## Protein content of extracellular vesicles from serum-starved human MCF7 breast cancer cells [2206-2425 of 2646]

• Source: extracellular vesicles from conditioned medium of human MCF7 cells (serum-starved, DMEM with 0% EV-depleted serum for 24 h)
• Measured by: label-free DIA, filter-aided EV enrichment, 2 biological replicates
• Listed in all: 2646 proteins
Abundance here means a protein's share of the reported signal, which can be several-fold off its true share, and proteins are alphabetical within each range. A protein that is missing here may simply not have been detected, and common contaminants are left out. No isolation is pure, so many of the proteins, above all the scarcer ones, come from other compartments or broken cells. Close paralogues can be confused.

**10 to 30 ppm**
• ACAA1 (3-ketoacyl-CoA thiolase, peroxisomal) [P09110] [known location: peroxisome]
• ACAT1 (Acetyl-CoA acetyltransferase, mitochondrial) [P24752] [known location: mitochondrion]
• ACP2 (Lysosomal acid phosphatase) [P11117] [known location: lysosome]
• ACTMAP (Actin maturation protease) [Q5BKX5] [known location: cytoplasm]
• AGAP3 (Arf-GAP with GTPase, ANK repeat and PH domain-containing protein 3) [Q96P47] [known location: cytoplasm]
• AGO1 (Protein argonaute-1) [Q9UL18] [known location: cytoplasm and p-body]
• ALKBH5 (RNA demethylase ALKBH5) [Q6P6C2] [known location: nucleus]
• AMY2A/AMY1B/AMY1C/… (Pancreatic alpha-amylase) [P04746] [known location: secreted and extracellular space]
• ARFGEF3 (Brefeldin A-inhibited guanine nucleotide-exchange protein 3) [Q5TH69] [known location: cytoplasm and cytoplasmic vesicle]
• ARHGAP35 (Rho GTPase-activating protein 35) [Q9NRY4] [known location: cytoplasm and cytoskeleton]
• ARL2 (ADP-ribosylation factor-like protein 2) [P36404] [known location: mitochondrion and cytoplasm]
• ATAD2 (ATPase family AAA domain-containing protein 2) [Q6PL18] [known location: nucleus]
• ATG4B (Cysteine protease ATG4B) [Q9Y4P1] [known location: cytoplasm and cytosol]
• ATG5 (Autophagy protein 5) [Q9H1Y0] [known location: cytoplasm and preautophagosomal structure membrane]
• ATP2A3 (Sarcoplasmic/endoplasmic reticulum calcium ATPase 3) [Q93084] [known location: nucleus and endoplasmic reticulum]
• ATP6V0A1 (V-type proton ATPase 116 kDa subunit a 1) [Q93050] [known location: cytoplasmic vesicle and clathrin-coated vesicle membrane]
• BOD1L1 (Biorientation of chromosomes in cell division protein 1-like 1) [Q8NFC6] [known location: chromosome]
• BOP1 (Ribosome biogenesis protein BOP1) [Q14137] [known location: nucleus and nucleolus]
• BRK1 (Protein BRICK1) [Q8WUW1] [known location: cytoplasm and cytoskeleton]
• C1S (Complement C1s subcomponent) [P09871] [known location: secreted and cell surface]
• CAMK2D (Calcium/calmodulin-dependent protein kinase type II subunit delta) [Q13557] [known location: cell membrane and sarcolemma]
• CAMSAP3 (Calmodulin-regulated spectrin-associated protein 3) [Q9P1Y5] [known location: cytoplasm and cytoskeleton]
• CANT1 (Soluble calcium-activated nucleotidase 1) [Q8WVQ1] [known location: endoplasmic reticulum and Golgi]
• CAPS (Calcyphosin) [Q13938] [known location: cytoplasm]
• CAST (Calpastatin) [P20810]
• CD2AP (CD2-associated protein) [Q9Y5K6] [known location: cytoplasm and cytoskeleton]
• CFI (Complement factor I) [P05156] [known location: secreted and extracellular space]
• CGN (Cingulin) [Q9P2M7] [known location: cell junction and tight junction]
• CHMP5 (Charged multivesicular body protein 5) [Q9NZZ3] [known location: cytoplasm and cytosol]
• CHORDC1 (Cysteine and histidine-rich domain-containing protein 1) [Q9UHD1]
• CHP1 (Calcineurin B homologous protein 1) [Q99653] [known location: nucleus and cytoplasm]
• CIAPIN1 (Anamorsin) [Q6FI81] [known location: cytoplasm and nucleus]
• CLP1 (Polyribonucleotide 5'-hydroxyl-kinase Clp1) [Q92989] [known location: nucleus]
• CLSTN3 (Calsyntenin-3) [Q9BQT9] [known location: postsynaptic cell membrane and endoplasmic reticulum]
• CMPK1 (UMP-CMP kinase) [P30085] [known location: nucleus and cytoplasm]
• CMTR1 (Cap-specific mRNA (nucleoside-2'-O-)-methyltransferase 1) [Q8N1G2] [known location: nucleus]
• CNP (2',3'-cyclic-nucleotide 3'-phosphodiesterase) [P09543] [known location: membrane and melanosome]
• COL1A1 (Collagen alpha-1(I) chain) [P02452] [known location: secreted and extracellular space]
• COL1A2 (Collagen alpha-2(I) chain) [P08123] [known location: secreted and extracellular space]
• COMMD2 (COMM domain-containing protein 2) [Q86X83] [known location: cytoplasm]
• COMMD3 (COMM domain-containing protein 3) [Q9UBI1] [known location: cytoplasm and nucleus]
• CRABP1 (Cellular retinoic acid-binding protein 1) [P29762] [known location: cytoplasm]
• CRYL1 (Lambda-crystallin homolog) [Q9Y2S2] [known location: cytoplasm]
• DCAF5 (DDB1- and CUL4-associated factor 5) [Q96JK2]
• DCLK1 (Serine/threonine-protein kinase DCLK1) [O15075]
• DCTN3 (Dynactin subunit 3) [O75935] [known location: cytoplasm and cytoskeleton]
• DIABLO (Diablo IAP-binding mitochondrial protein) [Q9NR28] [known location: mitochondrion and cytoplasm]
• DIP2A (Disco-interacting protein 2 homolog A) [Q14689] [known location: cell membrane and mitochondrion]
• DLG3 (Disks large homolog 3) [Q92796]
• DNAAF5 (Dynein axonemal assembly factor 5) [Q86Y56] [known location: cytoplasm and dynein axonemal particle]
• DNAJB11 (DnaJ homolog subfamily B member 11) [Q9UBS4] [known location: endoplasmic reticulum]
• DNAJB6 (DnaJ homolog subfamily B member 6) [O75190] [known location: cytoplasm and perinuclear region]
• DNAJC13 (DnaJ homolog subfamily C member 13) [O75165] [known location: early endosome and early endosome membrane]
• DNAJC9 (DnaJ homolog subfamily C member 9) [Q8WXX5] [known location: nucleus and cytoplasm]
• DNPH1 (5-hydroxymethyl-dUMP N-hydrolase) [O43598] [known location: cytoplasm and nucleus]
• ECHDC1 (Ethylmalonyl-CoA decarboxylase) [Q9NTX5] [known location: cytoplasm and cytosol]
• EEFSEC (Selenocysteine-specific elongation factor) [P57772] [known location: cytoplasm and nucleus]
• EHMT1 (Histone-lysine N-methyltransferase EHMT1) [Q9H9B1] [known location: nucleus and chromosome]
• ELOB (Elongin-B) [Q15370] [known location: nucleus]
• EML1 (Echinoderm microtubule-associated protein-like 1) [O00423] [known location: cytoplasm and perinuclear region]
• ENDOD1 (Endonuclease domain-containing 1 protein) [O94919] [known location: secreted]
• ENOPH1 (Enolase-phosphatase E1) [Q9UHY7] [known location: cytoplasm and nucleus]
• EPB41L5 (Band 4.1-like protein 5) [Q9HCM4] [known location: cytoplasm and cell junction]
• EPN1 (Epsin-1) [Q9Y6I3] [known location: cytoplasm and cell membrane]
• ERLIN2 (Erlin-2) [O94905] [known location: endoplasmic reticulum]
• ESYT1 (Extended synaptotagmin-1) [Q9BSJ8] [known location: endoplasmic reticulum and cell membrane]
• ESYT2 (Extended synaptotagmin-2) [A0FGR8] [known location: cell membrane and endoplasmic reticulum]
• ETFA (Electron transfer flavoprotein subunit alpha, mitochondrial) [P13804] [known location: mitochondrion]
• ETFB (Electron transfer flavoprotein subunit beta) [P38117] [known location: mitochondrion]
• EVL (Ena/VASP-like protein) [Q9UI08] [known location: cytoplasm and cytoskeleton]
• EXOC8 (Exocyst complex component 8) [Q8IYI6] [known location: cytoplasm and perinuclear region]
• EXOSC10 (Exosome complex component 10) [Q01780] [known location: cytoplasm and nucleus]
• F13A1 (Coagulation factor XIII A chain) [P00488] [known location: cytoplasm and secreted]
• FAM120B (Constitutive coactivator of peroxisome proliferator-activated receptor gamma) [Q96EK7] [known location: nucleus]
• FAM234A (Protein FAM234A) [Q9H0X4] [known location: membrane]
• FANCD2 (Fanconi anemia group D2 protein) [Q9BXW9] [known location: nucleus]
• FLOT1 (Flotillin-1) [O75955] [known location: cell membrane and endosome]
• GALK2 (N-acetylgalactosamine kinase) [Q01415]
• GLUL (Glutamine synthetase) [P15104] [known location: cytoplasm and cytosol]
• GOLGA4 (Golgin subfamily A member 4) [Q13439] [known location: cytoplasm and Golgi]
• GOLGA7 (Golgin subfamily A member 7) [Q7Z5G4] [known location: Golgi]
• GOT2 (Aspartate aminotransferase, mitochondrial) [P00505] [known location: mitochondrion and cell membrane]
• GSE1 (Genetic suppressor element 1) [Q14687]
• HADH (Hydroxyacyl-coenzyme A dehydrogenase, mitochondrial) [Q16836] [known location: mitochondrion]
• HEBP1 (Heme-binding protein 1) [Q9NRV9] [known location: cytoplasm]
• HERC2 (E3 ubiquitin-protein ligase HERC2) [O95714] [known location: cytoplasm and cytoskeleton]
• HM13 (Signal peptide peptidase) [Q8TCT9] [known location: endoplasmic reticulum and membrane]
• HS6ST2 (Heparan-sulfate 6-O-sulfotransferase 2) [Q96MM7] [known location: membrane]
• HSD17B10 (3-hydroxyacyl-CoA dehydrogenase type-2) [Q99714] [known location: mitochondrion]
• HTT (Huntingtin) [P42858] [known location: cytoplasm and nucleus]
• IDH2 (Isocitrate dehydrogenase [NADP], mitochondrial) [P48735] [known location: mitochondrion]
• IGF1R (Insulin-like growth factor 1 receptor) [P08069] [known location: cell membrane]
• IGFBP2 (Insulin-like growth factor-binding protein 2) [P18065] [known location: secreted]
• INTS7 (Integrator complex subunit 7) [Q9NVH2] [known location: nucleus and chromosome]
• IRF2BP1 (Interferon regulatory factor 2-binding protein 1) [Q8IU81] [known location: nucleus]
• IVL (Involucrin) [P07476] [known location: cytoplasm]
• JMJD6 (Bifunctional arginine demethylase and lysyl-hydroxylase JMJD6) [Q6NYC1] [known location: nucleus and nucleoplasm]
• KCMF1 (E3 ubiquitin-protein ligase KCMF1) [Q9P0J7] [known location: cytoplasm and late endosome]
• KIF11 (Kinesin-like protein KIF11) [P52732] [known location: cytoplasm and cytoskeleton]
• LACTB2 (Endoribonuclease LACTB2) [Q53H82] [known location: mitochondrion]
• LCN15 (Lipocalin-15) [Q6UWW0] [known location: secreted]
• LMCD1 (LIM and cysteine-rich domains protein 1) [Q9NZU5] [known location: cytoplasm and nucleus]
• LNPEP (Leucyl-cystinyl aminopeptidase) [Q9UIQ6] [known location: cell membrane and secreted]
• LPP (Lipoma-preferred partner) [Q93052] [known location: nucleus and cytoplasm]
• LRBA (Lipopolysaccharide-responsive and beige-like anchor protein) [P50851] [known location: cell membrane and endoplasmic reticulum]
• LRG1 (Leucine-rich alpha-2-glycoprotein) [P02750] [known location: secreted]
• LSM14A (Protein LSM14 homolog A) [Q8ND56] [known location: cytoplasm and p-body]
• LYN (Tyrosine-protein kinase Lyn) [P07948] [known location: cell membrane and nucleus]
• M6PR (Cation-dependent mannose-6-phosphate receptor) [P20645] [known location: lysosome]
• MEAF6 (Chromatin modification-related protein MEAF6) [Q9HAF1] [known location: nucleus and nucleolus]
• MED14 (Mediator of RNA polymerase II transcription subunit 14) [O60244] [known location: nucleus]
• MED23 (Mediator of RNA polymerase II transcription subunit 23) [Q9ULK4] [known location: nucleus]
• METTL1 (tRNA (guanine-N(7)-)-methyltransferase) [Q9UBP6] [known location: nucleus]
• METTL14 (N(6)-adenosine-methyltransferase non-catalytic subunit METTL14) [Q9HCE5] [known location: nucleus]
• MFAP1 (Microfibrillar-associated protein 1) [P55081] [known location: nucleus]
• MGMT (Methylated-DNA--protein-cysteine methyltransferase) [P16455] [known location: nucleus]
• MKI67 (Proliferation marker protein Ki-67) [P46013] [known location: chromosome and nucleus]
• MOCS2 (Molybdopterin synthase catalytic subunit) [O96007] [known location: cytoplasm and cytosol]
• MOCS3 (Adenylyltransferase and sulfurtransferase MOCS3) [O95396] [known location: cytoplasm and cytosol]
• MRPS23 (Small ribosomal subunit protein mS23) [Q9Y3D9] [known location: mitochondrion]
• MTA1 (Metastasis-associated protein MTA1) [Q13330] [known location: nucleus and cytoplasm]
• MYADM (Myeloid-associated differentiation marker) [Q96S97] [known location: membrane]
• MYBBP1A (Myb-binding protein 1A) [Q9BQG0] [known location: cytoplasm and nucleus]
• MYO5C (Unconventional myosin-Vc) [Q9NQX4]
• NAXE (NAD(P)H-hydrate epimerase) [Q8NCW5] [known location: mitochondrion and secreted]
• NCOA3 (Nuclear receptor coactivator 3) [Q9Y6Q9] [known location: cytoplasm and nucleus]
• NCOR2 (Nuclear receptor corepressor 2) [Q9Y618] [known location: nucleus]
• NHSL3 (NHS-like protein 3) [Q9P206]
• NIPBL (Nipped-B-like protein) [Q6KC79] [known location: nucleus and chromosome]
• NRDC (Nardilysin) [O43847] [known location: mitochondrion and cell projection]
• NUBP1 (Cytosolic Fe-S cluster assembly factor NUBP1) [P53384] [known location: cytoplasm and nucleus]
• NUFIP2 (FMR1-interacting protein NUFIP2) [Q7Z417] [known location: nucleus and cytoplasm]
• OAF (Out at first protein homolog) [Q86UD1]
• OXR1 (Oxidation resistance protein 1) [Q8N573] [known location: mitochondrion]
• P3H1 (Prolyl 3-hydroxylase 1) [Q32P28] [known location: endoplasmic reticulum and secreted]
• PCDHB16 (Protocadherin beta-16) [Q9NRJ7] [known location: membrane]
• PCDHB2 (Protocadherin beta-2) [Q9Y5E7] [known location: cell membrane]
• PCSK6 (Proprotein convertase subtilisin/kexin type 6) [P29122] [known location: secreted and endoplasmic reticulum]
• PCYOX1 (Prenylcysteine oxidase 1) [Q9UHG3] [known location: lysosome]
• PDE4DIP (Myomegalin) [Q5VU43] [known location: Golgi and cytoplasm]
• PDS5B (Sister chromatid cohesion protein PDS5 homolog B) [Q9NTI5] [known location: nucleus]
• PHB1 (Prohibitin 1) [P35232] [known location: mitochondrion and nucleus]
• PLA2G2A (Phospholipase A2, membrane associated) [P14555] [known location: secreted and cell membrane]
• PLPP2 (Phospholipid phosphatase 2) [O43688] [known location: membrane and cell membrane]
• POLR1G (DNA-directed RNA polymerase I subunit RPA34) [O15446] [known location: nucleus and nucleolus]
• POLR2C (DNA-directed RNA polymerase II subunit RPB3) [P19387] [known location: nucleus]
• PPP1R13L (RelA-associated inhibitor) [Q8WUF5] [known location: cytoplasm and nucleus]
• PPP4R1 (Serine/threonine-protein phosphatase 4 regulatory subunit 1) [Q8TF05]
• PSAT1 (Phosphoserine aminotransferase) [Q9Y617]
• PSME3IP1 (PSME3-interacting protein) [Q9GZU8] [known location: nucleus]
• PSME4 (Proteasome activator complex subunit 4) [Q14997] [known location: cytoplasm and cytosol]
• PSPH (Phosphoserine phosphatase) [P78330] [known location: cytoplasm and cytosol]
• PTGR1 (Prostaglandin reductase 1) [Q14914] [known location: cytoplasm]
• PTP4A2 (Protein tyrosine phosphatase type IVA 2) [Q12974] [known location: cell membrane and early endosome]
• PUS1 (Pseudouridylate synthase 1 homolog) [Q9Y606] [known location: mitochondrion and nucleus]
• PXN (Paxillin) [P49023] [known location: cytoplasm and cytoskeleton]
• QRICH1 (Transcriptional regulator QRICH1) [Q2TAL8] [known location: nucleus and cytoplasm]
• QTRT2 (Queuine tRNA-ribosyltransferase accessory subunit 2) [Q9H974] [known location: cytoplasm and mitochondrion]
• RAB1B (Ras-related protein Rab-1B) [Q9H0U4] [known location: cytoplasm and membrane]
• RANGAP1 (Ran GTPase-activating protein 1) [P46060] [known location: cytoplasm and nucleus]
• RAP1GDS1 (Rap1 GTPase-GDP dissociation stimulator 1) [P52306] [known location: cytoplasm and cytosol]
• RBM15 (RNA-binding protein 15) [Q96T37] [known location: nucleus and nucleoplasm]
• RBM27 (RNA-binding protein 27) [Q9P2N5] [known location: cytoplasm and nucleus]
• RBM47 (RNA-binding protein 47) [A0AV96] [known location: nucleus and cytoplasm]
• RFC3 (Replication factor C subunit 3) [P40938] [known location: nucleus]
• RIOX1 (Ribosomal oxygenase 1) [Q9H6W3] [known location: nucleus and nucleolus]
• RSRC1 (Serine/Arginine-related protein 53) [Q96IZ7] [known location: nucleus and cytoplasm]
• RTCA (RNA 3'-terminal phosphate cyclase) [O00442] [known location: nucleus and nucleoplasm]
• RXRA (Retinoic acid receptor RXR-alpha) [P19793] [known location: nucleus and cytoplasm]
• S100A2 (Protein S100-A2) [P29034]
• SCAMP1 (Secretory carrier-associated membrane protein 1) [O15126] [known location: Golgi and recycling endosome membrane]
• SEC61A1 (Protein transport protein Sec61 subunit alpha isoform 1) [P61619] [known location: endoplasmic reticulum]
• SERPINB13 (Serpin B13) [Q9UIV8] [known location: cytoplasm]
• SETD1A (Histone-lysine N-methyltransferase SETD1A) [O15047] [known location: nucleus and chromosome]
• SH3BGRL (Adapter SH3BGRL) [O75368] [known location: cytoplasm and cytosol]
• SLC25A3 (Solute carrier family 25 member 3) [Q00325] [known location: mitochondrion]
• SLC4A1AP (Kanadaptin) [Q9BWU0] [known location: nucleus and cytoplasm]
• SLC5A6 (Sodium-dependent multivitamin transporter) [Q9Y289] [known location: cell membrane and apical cell membrane]
• SLC7A1 (High affinity cationic amino acid transporter 1) [P30825] [known location: cell membrane]
• SLX9 (Ribosome biogenesis protein SLX9 homolog) [Q9NSI2] [known location: nucleus and nucleolus]
• SMCHD1 (Structural maintenance of chromosomes flexible hinge domain-containing protein 1) [A6NHR9] [known location: chromosome]
• SMG8 (Nonsense-mediated mRNA decay factor SMG8) [Q8ND04]
• SMG9 (Nonsense-mediated mRNA decay factor SMG9) [Q9H0W8]
• SNF8 (Vacuolar-sorting protein SNF8) [Q96H20] [known location: cytoplasm and endosome membrane]
• SNX8 (Sorting nexin-8) [Q9Y5X2] [known location: early endosome membrane]
• SOD2 (Superoxide dismutase [Mn], mitochondrial) [P04179] [known location: mitochondrion]
• ST8SIA4 (CMP-N-acetylneuraminate-poly-alpha-2,8-sialyltransferase) [Q92187] [known location: Golgi and secreted]
• STAG1 (Cohesin subunit SA-1) [Q8WVM7] [known location: nucleus and chromosome]
• STX12 (Syntaxin-12) [Q86Y82] [known location: endosome membrane and Golgi]
• SULF1 (Extracellular sulfatase Sulf-1) [Q8IWU6] [known location: endoplasmic reticulum and Golgi]
• SURF6 (Surfeit locus protein 6) [O75683] [known location: nucleus and nucleoplasm]
• TAB1 (TGF-beta-activated kinase 1 and MAP3K7-binding protein 1) [Q15750] [known location: cytoplasm and cytosol]
• TAOK1 (Serine/threonine-protein kinase TAO1) [Q7L7X3] [known location: cytoplasm]
• TGFB2 (Transforming growth factor beta-2 proprotein) [P21214] [known location: secreted and extracellular space]
• THOC1 (THO complex subunit 1) [Q96FV9] [known location: nucleus and nucleoplasm]
• TM9SF3 (Transmembrane 9 superfamily member 3) [Q9HD45] [known location: membrane]
• TNPO2 (Transportin-2) [O14787] [known location: cytoplasm and nucleus]
• TPP1 (Tripeptidyl-peptidase 1) [O14773] [known location: lysosome and melanosome]
• TRAPPC1 (Trafficking protein particle complex subunit 1) [Q9Y5R8] [known location: Golgi and endoplasmic reticulum]
• TRAPPC9 (Trafficking protein particle complex subunit 9) [Q96Q05] [known location: Golgi and endoplasmic reticulum]
• TSPYL5 (Testis-specific Y-encoded-like protein 5) [Q86VY4]
• TUBGCP2 (Gamma-tubulin complex component 2) [Q9BSJ2] [known location: cytoplasm and cytoskeleton]
• TXNDC17 (Thioredoxin domain-containing protein 17) [Q9BRA2] [known location: cytoplasm]
• TXNDC9 (Thioredoxin domain-containing protein 9) [O14530] [known location: cytoplasm and nucleus]
• UCK1 (Uridine-cytidine kinase 1) [Q9HA47]
• UEVLD (Ubiquitin-conjugating enzyme E2 variant 3) [Q8IX04]
• UFL1 (E3 UFM1-protein ligase 1) [O94874] [known location: endoplasmic reticulum and cytoplasm]
• UNG (Uracil-DNA glycosylase) [P13051] [known location: mitochondrion and nucleus]
• USP11 (Ubiquitin carboxyl-terminal hydrolase 11) [P51784] [known location: nucleus and cytoplasm]
• USP32 (Ubiquitin carboxyl-terminal hydrolase 32) [Q8NFA0] [known location: Golgi]
• UTRN (Utrophin) [P46939] [known location: postsynaptic cell membrane and cytoplasm]
• VAC14 (Protein VAC14 homolog) [Q08AM6] [known location: endosome membrane and microsome membrane]
• VAMP2/VAMP3 (Vesicle-associated membrane protein 2) [P63027] [known location: cytoplasmic vesicle and secretory vesicle]
• VPS26C (Vacuolar protein sorting-associated protein 26C) [O14972] [known location: endosome]
• WASH3P/WASH2P (Putative WAS protein family homolog 3) [C4AMC7] [known location: early endosome and early endosome membrane]
• WWP2 (NEDD4-like E3 ubiquitin-protein ligase WWP2) [O00308] [known location: nucleus]
• XXYLT1 (Xyloside xylosyltransferase 1) [Q8NBI6] [known location: endoplasmic reticulum]
• XYLT2 (Xylosyltransferase 2) [Q9H1B5] [known location: Golgi and secreted]
• YBX2 (Y-box-binding protein 2) [Q9Y2T7] [known location: cytoplasm and nucleus]
• ZPR1 (Zinc finger protein ZPR1) [O75312] [known location: nucleus and nucleolus]